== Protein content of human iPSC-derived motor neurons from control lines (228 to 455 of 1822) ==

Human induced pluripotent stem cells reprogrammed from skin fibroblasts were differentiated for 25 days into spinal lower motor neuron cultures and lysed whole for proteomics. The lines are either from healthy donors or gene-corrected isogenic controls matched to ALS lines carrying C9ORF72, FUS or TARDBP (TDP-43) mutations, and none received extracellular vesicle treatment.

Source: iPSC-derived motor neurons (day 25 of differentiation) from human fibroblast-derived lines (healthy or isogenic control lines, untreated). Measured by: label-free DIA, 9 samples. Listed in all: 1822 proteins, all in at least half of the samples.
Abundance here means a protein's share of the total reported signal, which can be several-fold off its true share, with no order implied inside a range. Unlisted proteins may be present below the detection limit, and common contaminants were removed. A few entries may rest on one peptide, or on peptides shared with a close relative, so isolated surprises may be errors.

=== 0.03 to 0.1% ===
A0A590UK80 (Lethal(3)malignant brain tumor-like protein 1); AARS1 (Alanine--tRNA ligase, cytoplasmic); ACTG1 (Actin, cytoplasmic 2); ACTR1A (Alpha-centractin); ADH5 (Alcohol dehydrogenase class-3); AHCY (Adenosylhomocysteinase); AKAP12 (A-kinase anchor protein 12); AKR1A1 (Aldo-keto reductase family 1 member A1); AKR1B1 (Aldo-keto reductase family 1 member B1); ALDH2 (Aldehyde dehydrogenase, mitochondrial); ALDH7A1 (Alpha-aminoadipic semialdehyde dehydrogenase); ANP32B (Acidic leucine-rich nuclear phosphoprotein 32 family member B); ANXA6 (Annexin A6); APMAP (Adipocyte plasma membrane-associated protein); ARF3 (ADP-ribosylation factor 3); ARHGDIA (Rho GDP-dissociation inhibitor 1); ATP1A3 (Sodium/potassium-transporting ATPase subunit alpha-3); ATP5PO (ATP synthase peripheral stalk subunit OSCP, mitochondrial); ATP6V1A (V-type proton ATPase catalytic subunit A).
BANF1 (Barrier-to-autointegration factor); CALU (Calumenin); CAND1 (Cullin-associated NEDD8-dissociated protein 1); CAP1 (Adenylyl cyclase-associated protein 1); CAPRIN1 (Caprin-1); CAPZA1 (F-actin-capping protein subunit alpha-1); CAPZB (F-actin-capping protein subunit beta); CBX3 (Chromobox protein homolog 3); CBX5 (Chromobox protein homolog 5); CCT7 (T-complex protein 1 subunit eta); CIRBP (Cold-inducible RNA-binding protein); CLIC1 (Chloride intracellular channel protein 1); CLTA (Clathrin light chain A); CNDP2 (Cytosolic non-specific dipeptidase); CNN3 (Calponin-3); CORO1C (Coronin-1C); CRABP2 (Cellular retinoic acid-binding protein 2); CS (Citrate synthase, mitochondrial); CSE1L (Exportin-2).
CTSB (Cathepsin B); CTSD (Cathepsin D); CTTN (Src substrate cortactin); CYB5R3 (NADH-cytochrome b5 reductase 3); CYCS (Cytochrome c); DBI (Acyl-CoA-binding protein); DCTN2 (Dynactin subunit 2); DDAH2 (Putative hydrolase DDAH2); DDX1 (ATP-dependent RNA helicase DDX1); DDX17 (Probable ATP-dependent RNA helicase DDX17); DYNC1I2 (Cytoplasmic dynein 1 intermediate chain 2); DYNLL2 (Dynein light chain 2, cytoplasmic); ECHS1 (Enoyl-CoA hydratase, mitochondrial); EEF1D (Elongation factor 1-delta); EFTUD2 (116 kDa U5 small nuclear ribonucleoprotein component); EIF4H (Eukaryotic translation initiation factor 4H); EIF5A (Eukaryotic translation initiation factor 5A); ELAVL1 (ELAV-like protein 1); ELAVL2 (ELAV-like protein).
EPRS1 (Bifunctional glutamate/proline--tRNA ligase); ERP29 (Endoplasmic reticulum resident protein 29); EWSR1 (RNA-binding protein EWS); FDPS (Farnesyl pyrophosphate synthase); FH (Fumarate hydratase, mitochondrial); FKBP3 (Peptidyl-prolyl cis-trans isomerase FKBP3); FKBP4 (Peptidyl-prolyl cis-trans isomerase FKBP4); FTH1 (Ferritin heavy chain); G3BP2 (Ras GTPase-activating protein-binding protein 2); GARS1 (Glycine--tRNA ligase); GLO1 (Lactoylglutathione lyase); GLOD4 (Glyoxalase domain-containing protein 4); GLUD1 (Glutamate dehydrogenase 1, mitochondrial); GNB1 (Guanine nucleotide-binding protein G(I)/G(S)/G(T) subunit beta-1); GPI (Glucose-6-phosphate isomerase); GRB2 (Growth factor receptor-bound protein 2); GSN (Gelsolin); H1-10 (Histone H1.10); H1-4 (Histone H1.4).
H3-7 (Histone H3-7); HDGF (Hepatoma-derived growth factor); HGS (Hepatocyte growth factor-regulated tyrosine kinase substrate); HK1 (Hexokinase-1); HMGA1 (High mobility group protein HMG-I/HMG-Y); HMGCS1 (Hydroxymethylglutaryl-CoA synthase, cytoplasmic); HNRNPF (Heterogeneous nuclear ribonucleoprotein F); HNRNPUL2 (Heterogeneous nuclear ribonucleoprotein U-like protein 2); HP1BP3 (Heterochromatin protein 1-binding protein 3); HSD17B10 (3-hydroxyacyl-CoA dehydrogenase type-2); IGF2BP3 (Insulin-like growth factor 2 mRNA-binding protein 3); ILF2 (Interleukin enhancer-binding factor 2); IRGQ (Immunity-related GTPase family Q protein); KLC1 (Kinesin light chain); LAMP1 (Lysosome-associated membrane glycoprotein 1); LMNB2 (Lamin-B2); LRPPRC (Leucine-rich PPR motif-containing protein, mitochondrial); LRRC59 (Leucine-rich repeat-containing protein 59); MACROH2A2 (Core histone macro-H2A.2).
MAP4 (Microtubule-associated protein 4); MYH9 (Myosin-9); MYL12B (Myosin regulatory light chain 12B); NAP1L4 (Nucleosome assembly protein 1-like 4); NCAM1 (Neural cell adhesion molecule 1); NIPSNAP1 (Protein NipSnap homolog 1); NME1 (Nucleoside diphosphate kinase A); NOVA2 (RNA-binding protein Nova-2); NPEPPS (Aminopeptidase); NSFL1C (NSFL1 cofactor p47); NUCKS1 (Nuclear ubiquitous casein and cyclin-dependent kinase substrate 1); NUTF2 (Nuclear transport factor 2); OLA1 (Obg-like ATPase 1); OTUB1 (Ubiquitin thioesterase); PA2G4 (Proliferation-associated protein 2G4); PABPC1 (Polyadenylate-binding protein); PAFAH1B1 (Platelet-activating factor acetylhydrolase IB subunit beta); PAFAH1B2 (Platelet-activating factor acetylhydrolase IB subunit alpha2); PAICS (Bifunctional phosphoribosylaminoimidazole carboxylase/phosphoribosylaminoimidazole succinocarboxamide synthetase).
PAK2 (Serine/threonine-protein kinase PAK 2); PCBP2 (Poly(rC)-binding protein 2); PCMT1 (Protein-L-isoaspartate(D-aspartate) O-methyltransferase); PHB2 (Prohibitin-2); PPM1G (Protein phosphatase 1G); PRDX3 (Thioredoxin-dependent peroxide reductase, mitochondrial); PRPH (Peripherin); PSAP (Prosaposin); PSAT1 (Phosphoserine aminotransferase); PSIP1 (PC4 and SFRS1-interacting protein); PSMA1 (Proteasome subunit alpha type-1); PSMA5 (Proteasome subunit alpha type-5); PSMA7 (Proteasome subunit alpha type-7); PSMC1 (26S proteasome regulatory subunit 4); PSMC2 (26S proteasome regulatory subunit 7); PSMC3 (26S proteasome regulatory subunit 6A); PSMC4 (26S proteasome regulatory subunit 6B); PSMC6 (26S proteasome regulatory subunit 10B); PSMD1 (26S proteasome non-ATPase regulatory subunit 1).
PSMD2 (26S proteasome non-ATPase regulatory subunit 2); PSMD4 (26S proteasome non-ATPase regulatory subunit 4); PSPC1 (Paraspeckle component 1); PTGES3 (Prostaglandin E synthase 3); RAB10 (Ras-related protein Rab-10); RAB1A (Ras-related protein Rab-1A); RAB7A (Ras-related protein Rab-7a); RACK1 (Small ribosomal subunit protein RACK1); RAD23B (UV excision repair protein RAD23 homolog B); RBBP4 (Histone-binding protein RBBP4); RBM14 (RNA-binding protein 14); RBM8A (RNA-binding protein 8A); RCN1 (Reticulocalbin-1); RPL10A (Large ribosomal subunit protein uL1); RPL12 (Large ribosomal subunit protein uL11); RPL15 (Large ribosomal subunit protein eL15); RPL17 (60S ribosomal protein L17); RPL3 (Large ribosomal subunit protein uL3); RPL6 (Large ribosomal subunit protein eL6).
RPL7 (Large ribosomal subunit protein uL30); RPL7A (Large ribosomal subunit protein eL8); RPL8 (Large ribosomal subunit protein uL2); RPLP0 (Large ribosomal subunit protein uL10); RPLP1 (Large ribosomal subunit protein P1); RPN1 (Dolichyl-diphosphooligosaccharide--protein glycosyltransferase subunit 1); RPS10 (Small ribosomal subunit protein eS10); RPS11 (Small ribosomal subunit protein uS17); RPS12 (Small ribosomal subunit protein eS12); RPS13 (Small ribosomal subunit protein uS15); RPS14 (40S ribosomal protein S14); RPS18 (Small ribosomal subunit protein uS13); RPS19 (Small ribosomal subunit protein eS19); RPS2 (Small ribosomal subunit protein uS5); RPS20 (Small ribosomal subunit protein uS10); RPS21 (Small ribosomal subunit protein eS21); RPS25 (Small ribosomal subunit protein eS25); RPS28 (Small ribosomal subunit protein eS28); RPS3 (Small ribosomal subunit protein uS3).
RPS5 (40S ribosomal protein S5); RPS8 (Small ribosomal subunit protein eS8); RPS9 (Small ribosomal subunit protein uS4); RTCB (RNA-splicing ligase RtcB homolog); RTRAF (RNA transcription, translation and transport factor protein); RUFY3 (Protein RUFY3); RUVBL1 (RuvB-like 1); SAFB (Scaffold attachment factor B1); SARNP (SAP domain-containing ribonucleoprotein); SARS (Serine--tRNA ligase, cytoplasmic); SCRN1 (Secernin-1); SEPTIN7 (Septin-7); SERBP1 (SERPINE1 mRNA-binding protein 1); SERPINH1 (Serpin H1); SF1 (Splicing factor 1); SF3B2 (Splicing factor 3B subunit 2); SFXN1 (Sideroflexin-1); SGTA (Small glutamine-rich tetratricopeptide repeat-containing protein alpha); SKP1 (S-phase kinase-associated protein 1).
SLC25A3 (Solute carrier family 25 member 3); SLC25A5 (ADP/ATP translocase 2); SLC25A6 (ADP/ATP translocase 3); SLC3A2 (4F2 cell-surface antigen heavy chain); SNRPD2 (Small nuclear ribonucleoprotein Sm D2); SOD2 (Superoxide dismutase [Mn], mitochondrial); SPTBN1 (Spectrin beta chain, non-erythrocytic 1); SRP14 (Signal recognition particle 14 kDa protein); SRP9 (Signal recognition particle 9 kDa protein); SRRT (Serrate RNA effector molecule homolog); SRSF2 (Serine/arginine-rich-splicing factor 2); SRSF9 (Serine/arginine-rich splicing factor 9); SSBP1 (Single-stranded DNA-binding protein, mitochondrial); ST13 (Hsc70-interacting protein); STRAP (Serine-threonine kinase receptor-associated protein); SUB1 (Activated RNA polymerase II transcriptional coactivator p15); SUMO2 (Small ubiquitin-related modifier 2); SYNCRIP (Heterogeneous nuclear ribonucleoprotein Q); TAGLN (Transgelin).
TALDO1 (Transaldolase); TARS1 (Threonine--tRNA ligase 1, cytoplasmic); TBCA (Tubulin-specific chaperone A); TMSB15B (Thymosin beta-15B); TOMM70 (Mitochondrial import receptor subunit TOM70); TP53BP1 (TP53-binding protein 1); TRA2B (Transformer-2 protein homolog beta); TUBB6 (Tubulin beta-6 chain); UBA2 (SUMO-activating enzyme subunit 2); UBE2N (Ubiquitin-conjugating enzyme E2 N); UQCRC1 (Cytochrome b-c1 complex subunit 1, mitochondrial); UQCRC2 (Cytochrome b-c1 complex subunit 2, mitochondrial); USP5 (Ubiquitin carboxyl-terminal hydrolase 5); VAPA (Vesicle-associated membrane protein-associated protein A); VAPB (Vesicle-associated membrane protein-associated protein B/C); VAT1 (Synaptic vesicle membrane protein VAT-1 homolog); WARS1 (Tryptophan--tRNA ligase, cytoplasmic); YARS1 (Tyrosine--tRNA ligase, cytoplasmic); YBX1 (Y-box-binding protein 1).